== CIS immunoprecipitation from stimulated mouse D10 T helper cells ==

CIS (cytokine-inducible SH2-containing protein, gene Cish) is a SOCS-family protein that is induced by cytokine signalling. It can act as a substrate receptor for the Cullin-5 (CRL5) ubiquitin ligase. Mouse D10 T helper cells were activated with anti-CD3 and anti-CD28 plus IL-4 for 4 hours, together with the neddylation inhibitor MLN4924, which stalls cullin-RING ligases. Proteins pulled down with an anti-CIS antibody were compared with a control IgG pull-down.

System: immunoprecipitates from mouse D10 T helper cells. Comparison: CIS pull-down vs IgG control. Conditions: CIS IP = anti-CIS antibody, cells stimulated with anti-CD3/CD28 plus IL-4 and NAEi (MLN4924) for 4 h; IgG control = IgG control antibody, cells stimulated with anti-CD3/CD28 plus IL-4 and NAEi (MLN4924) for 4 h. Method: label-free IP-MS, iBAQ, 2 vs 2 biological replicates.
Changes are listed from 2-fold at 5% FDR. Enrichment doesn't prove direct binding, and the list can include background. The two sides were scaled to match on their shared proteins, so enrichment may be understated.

Of 489 proteins compared, 1 was enriched.

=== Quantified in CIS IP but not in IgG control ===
symbol,protein_name,replicates_detected
Cish,Cytokine-inducible SH2-containing protein,2/2

CIS itself was recovered only with the anti-CIS antibody and was not detected in the IgG control. Other associated proteins, including CRL5 components that the study reports in CIS pull-downs, did not pass the strict enrichment test in this comparison.